## Oryza sativa Os02g0246300, Os02g0246300 protein

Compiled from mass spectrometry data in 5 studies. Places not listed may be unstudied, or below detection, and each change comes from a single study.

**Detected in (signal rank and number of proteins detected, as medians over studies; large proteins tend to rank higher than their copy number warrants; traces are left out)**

* seed  #1500 of 6000 (1 study)
* seedling  #1400 of 4200 (1 study)
* shoot (Oryza sativa with Rhizoctonia solani)  #1500 of 4300 (1 study)
* shoot  #1600 of 4300 (1 study)
* leaf  #2400 of 6800 (2 studies, 1900 to 2900)